== Protein abundance in human BT-40 pediatric glioma cells across dabrafenib treatment and withdrawal (rows 1–309 of 4637) ==

BT-40 is a patient-derived, BRAF-mutant pediatric glioma cell line with features of pleomorphic xanthoastrocytoma, and it is used to model pediatric low-grade glioma. The cells were treated for five days with dabrafenib, a BRAF inhibitor that blocks the MAPK pathway, or with solvent (DMSO), and were then sampled at several points after the drug was withdrawn. Clinically, tumours of this kind can regrow quickly when such inhibitors are stopped. This page pools whole-cell lysates from all conditions to show what the cells generally contain.

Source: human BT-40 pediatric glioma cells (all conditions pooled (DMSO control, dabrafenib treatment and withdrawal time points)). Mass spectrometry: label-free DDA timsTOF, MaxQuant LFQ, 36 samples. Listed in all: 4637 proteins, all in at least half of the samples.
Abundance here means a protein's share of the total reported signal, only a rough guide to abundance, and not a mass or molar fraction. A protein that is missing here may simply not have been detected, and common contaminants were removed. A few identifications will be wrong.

rank	symbol	amount (%)	detected_in
1	VIM	1.4	36/36
2	TMSB4X	1.3	36/36
3	ACTG1	1.1	36/36
4	H2BC13/H2BC14/H2BC15/…	0.89	36/36
5	EEF1A1/EEF1A1P5	0.77	36/36
6	ANXA2/ANXA2P2	0.66	36/36
7	TUBA1A/TUBA3D/TUBA3C	0.64	36/36
8	ENO1	0.62	36/36
9	H2AC14/H2AC12/H2AJ/…	0.59	36/36
10	H4C1	0.52	36/36
11	TUBB4B	0.42	36/36
12	HSP90AA1	0.38	36/36
13	ALDOA	0.37	36/36
14	CALR	0.36	36/36
15	H2BC21/H2BC3/H2BC17/…	0.35	27/36
16	H1-2	0.34	36/36
17	HNRNPA1/HNRNPA1L2	0.34	36/36
18	RPS27A	0.34	36/36
19	HSPA5	0.33	36/36
20	EEF2	0.33	36/36
21	HMGB1/HMGB1P1	0.31	36/36
22	PPIA	0.31	36/36
23	CFL1	0.31	36/36
24	TPI1	0.3	36/36
25	NME2	0.3	36/36
26	HSP90AB1	0.29	36/36
27	RPS2	0.29	36/36
28	YWHAZ	0.29	36/36
29	PKM	0.28	36/36
30	PPIB	0.28	36/36
31	HSPE1	0.28	36/36
32	GAPDH	0.27	36/36
33	TMSB10	0.26	36/36
34	EEF1D	0.25	36/36
35	HSPA8	0.25	36/36
36	CSTB	0.24	36/36
37	GSTO1	0.24	36/36
38	RPLP0/RPLP0P6	0.23	36/36
39	LDHB	0.22	36/36
40	AKR1C1	0.22	36/36
41	LDHA	0.21	36/36
42	ANXA5	0.21	36/36
43	LMNA	0.21	36/36
44	HNRNPC/HNRNPCL1/HNRNPCL2	0.21	36/36
45	NPM1	0.21	36/36
46	HNRNPA2B1	0.21	36/36
47	MYL6	0.21	36/36
48	HNRNPA3	0.2	36/36
49	FLNA	0.19	36/36
50	PGK1	0.19	36/36
51	HSP90B1	0.19	36/36
52	HSPD1	0.19	36/36
53	PDIA3	0.19	36/36
54	ANXA1	0.19	36/36
55	AHNAK	0.19	36/36
56	ANXA6	0.19	36/36
57	CALM3/CALM2/CALM1	0.19	36/36
58	LGALS1	0.18	36/36
59	ACTR3	0.18	36/36
60	MSN	0.18	36/36
61	HSPB1	0.18	36/36
62	SERPINH1	0.18	36/36
63	RPS20	0.17	36/36
64	KIF20B	0.17	27/36
65	RPS17	0.17	36/36
66	RPS23	0.17	36/36
67	HNRNPU	0.17	36/36
68	SYNCRIP	0.17	36/36
69	TKT	0.17	36/36
70	MDH2	0.16	36/36
71	HSPA9	0.16	36/36
72	HNRNPD	0.16	36/36
73	H1-5	0.16	36/36
74	ATP5F1A	0.16	36/36
75	RPS3	0.16	36/36
76	TUBB2A	0.16	36/36
77	RPLP2	0.15	36/36
78	RPL4	0.15	36/36
79	EEF1G	0.15	36/36
80	PFN1	0.15	36/36
81	MYH9	0.15	36/36
82	RPS15A	0.15	36/36
83	RPL3	0.15	36/36
84	GSTP1	0.15	36/36
85	ATP5F1B	0.14	36/36
86	GSN	0.14	36/36
87	GDI2	0.14	36/36
88	PRDX1	0.14	36/36
89	RPL10A	0.13	36/36
90	HNRNPM	0.13	36/36
91	RPSA	0.13	36/36
92	PGAM1	0.13	36/36
93	RPL7A	0.13	36/36
94	TMPO	0.13	36/36
95	HNRNPH1	0.13	36/36
96	ACTN1	0.13	36/36
97	P4HB	0.13	36/36
98	RPL17	0.13	36/36
99	CANX	0.13	36/36
100	HMGB2	0.13	36/36
101	ALDOC	0.13	36/36
102	RPS4X	0.13	36/36
103	H2AZ2/H2AZ1	0.13	36/36
104	ALDH1A3	0.13	36/36
105	FUS	0.13	36/36
106	TUBB8/TUBB8B	0.12	34/36
107	NCL	0.12	36/36
108	CAVIN1	0.12	36/36
109	PDIA4	0.12	36/36
110	RPL5	0.12	36/36
111	ACTN4	0.12	36/36
112	UBA1	0.12	36/36
113	CLIC1	0.12	36/36
114	CALU	0.12	36/36
115	VCP	0.12	36/36
116	PARK7	0.12	36/36
117	HNRNPK	0.12	36/36
118	RPS12	0.12	36/36
119	HDGF	0.12	36/36
120	GLO1	0.12	36/36
121	PRDX6	0.12	36/36
122	TXN	0.11	36/36
123	RPLP1	0.11	33/36
124	RPL6	0.11	36/36
125	ILF2	0.11	36/36
126	RPS9	0.11	36/36
127	TUBB6	0.11	36/36
128	H3-7	0.11	25/36
129	HNRNPL	0.11	36/36
130	DSTN	0.11	36/36
131	DBI	0.11	36/36
132	STMN1	0.11	36/36
133	FN1	0.11	36/36
134	NIBAN2	0.11	36/36
135	GANAB	0.11	36/36
136	RPS14	0.11	36/36
137	RPS13	0.11	36/36
138	EIF5A/EIF5AL1	0.11	36/36
139	APEX1	0.11	36/36
140	MIF	0.1	20/36
141	CALD1	0.1	36/36
142	CCT3	0.1	36/36
143	CCT2	0.1	36/36
144	MX1	0.1	36/36
145	COX4I1	0.1	36/36
146	PTBP1	0.1	36/36
147	DPYSL2	0.1	36/36
148	KARS1	0.1	36/36
149	CAV1	0.1	36/36
150	RPS19	0.1	36/36
151	XPO5	0.1	36/36
152	PCBP1	0.098	36/36
153	CLTC	0.098	36/36
154	CCT5	0.098	36/36
155	LMNB1	0.097	36/36
156	DDX39B	0.096	36/36
157	RPL15	0.096	36/36
158	TAGLN2	0.096	36/36
159	C1QBP	0.096	36/36
160	HSP90AB2P	0.095	32/36
161	ARPC1B	0.095	36/36
162	HYOU1	0.094	36/36
163	EIF4A1	0.094	36/36
164	TPT1	0.094	36/36
165	RUVBL1	0.094	36/36
166	EEF1B2	0.094	36/36
167	TPM1	0.093	36/36
168	RBMX	0.093	36/36
169	HNRNPR	0.093	36/36
170	YWHAE	0.093	36/36
171	DYNC1I2	0.092	36/36
172	PABPC1	0.092	36/36
173	VDAC1	0.091	36/36
174	PSME1	0.091	36/36
175	PDIA6	0.091	36/36
176	CCT8	0.091	36/36
177	RPS10	0.091	36/36
178	ARHGDIB	0.091	36/36
179	NAP1L1	0.091	36/36
180	RPS11	0.091	36/36
181	CSRP1	0.09	36/36
182	ACOT7	0.09	36/36
183	RPL38	0.09	36/36
184	CTSD	0.089	36/36
185	PHB1	0.089	36/36
186	ISG15	0.089	36/36
187	XRCC5	0.089	36/36
188	STAT3	0.089	36/36
189	DYNC1H1	0.088	36/36
190	RBM3	0.088	36/36
191	PYGB	0.088	36/36
192	NONO	0.087	36/36
193	RPS3A	0.087	36/36
194	RPL21	0.087	34/36
195	MARCKS	0.087	36/36
196	PSMB5	0.087	36/36
197	TPM4	0.087	36/36
198	PDCD6IP	0.086	36/36
199	YBX1	0.086	36/36
200	AARS1	0.086	36/36
201	ANPEP	0.086	36/36
202	PSME2	0.085	36/36
203	RPL27A	0.085	36/36
204	RPS24	0.084	36/36
205	RPS27	0.084	36/36
206	MATR3	0.083	36/36
207	SLC25A6	0.083	36/36
208	FLNB	0.083	36/36
209	RAN	0.082	36/36
210	SGTA	0.082	36/36
211	TLN1	0.082	36/36
212	RPS26/RPS26P11	0.082	36/36
213	SNRPC	0.081	36/36
214	FSCN1	0.081	36/36
215	VCL	0.081	36/36
216	PSMA6	0.081	36/36
217	HNRNPF	0.081	36/36
218	WDR1	0.08	36/36
219	FBL	0.08	36/36
220	PSMA7	0.08	36/36
221	SERPINB6	0.08	36/36
222	PPP1CA	0.079	36/36
223	ATOX1	0.079	36/36
224	CBX3	0.079	36/36
225	HDLBP	0.079	36/36
226	PSMD4	0.079	36/36
227	RPL8	0.079	36/36
228	NQO1	0.078	36/36
229	CTSB	0.078	36/36
230	AHCY	0.078	36/36
231	ATIC	0.078	36/36
232	PSMD3	0.078	36/36
233	PRKCSH	0.078	36/36
234	NNMT	0.078	36/36
235	IQGAP1	0.078	36/36
236	RNH1	0.077	36/36
237	YWHAQ	0.077	36/36
238	MDH1	0.077	36/36
239	TUFM	0.076	36/36
240	PEBP1	0.076	36/36
241	CAP1	0.076	36/36
242	CAPZB	0.076	36/36
243	ERH	0.076	36/36
244	RPS7	0.076	36/36
245	CD44	0.076	36/36
246	TCP1	0.075	36/36
247	PSMD2	0.075	36/36
248	CCT7	0.075	36/36
249	EIF3G	0.075	36/36
250	RPS15	0.074	36/36
251	ATP5PD	0.074	36/36
252	LMNB2	0.074	36/36
253	FASN	0.074	36/36
254	RPL14	0.073	36/36
255	DHX9	0.073	36/36
256	SHROOM2	0.073	35/36
257	CCT4	0.073	36/36
258	HSPA1B/HSPA1A	0.073	36/36
259	PPA1	0.073	36/36
260	PGD	0.072	36/36
261	BASP1	0.072	35/36
262	CDV3	0.072	36/36
263	TRIM28	0.072	36/36
264	PFN2	0.071	30/36
265	PPP2R1A	0.071	36/36
266	NEDD8	0.071	36/36
267	UBE2L3	0.071	36/36
268	PNN	0.071	36/36
269	PSMD1	0.071	36/36
270	MTPN	0.071	36/36
271	RPL18	0.07	30/36
272	ACAT1	0.07	36/36
273	H3C1/H3-4/H3-5	0.07	35/36
274	XRCC6	0.07	36/36
275	PSAT1	0.07	36/36
276	RPL23A	0.07	36/36
277	DDX17	0.069	36/36
278	CAPZA1	0.069	36/36
279	KHSRP	0.069	36/36
280	PSMB1	0.069	36/36
281	MAP4	0.068	36/36
282	PNP	0.068	36/36
283	CBR1	0.068	36/36
284	NCOR1	0.067	33/36
285	PLIN3	0.067	36/36
286	ILF3	0.067	36/36
287	NACA	0.067	36/36
288	YES1	0.067	36/36
289	SLC25A5	0.067	36/36
290	SEPTIN7	0.067	36/36
291	NDUFAB1	0.067	36/36
292	RPN1	0.066	36/36
293	NME1	0.066	36/36
294	GARS1	0.066	36/36
295	TRA2B	0.066	36/36
296	CDC42	0.065	36/36
297	WARS1	0.065	36/36
298	DBN1	0.065	36/36
299	GART	0.064	36/36
300	ARHGDIA	0.064	36/36
301	STAT1	0.064	36/36
302	RPL9	0.064	36/36
303	TGM2	0.064	36/36
304	PLEC	0.063	36/36
305	PPM1G	0.063	36/36
306	B2M	0.063	35/36
307	FKBP10	0.063	36/36
308	USP14	0.062	36/36
309	CAND1	0.062	36/36

Vimentin leads the list, which fits the mesenchymal-like character of glioma cells in culture. The rest of the top is typical of a proliferating cell line: actin, tubulins, thymosins, histones, glycolytic enzymes such as enolase, aldolase and GAPDH, and chaperones such as HSP90 and BiP. Because every condition is pooled, these levels are an average over control, treated and withdrawal states. Values are each protein's share of the total measured signal, not absolute amounts. All replicates are repeat cultures of a single patient-derived cell line, so they do not capture variation between patients.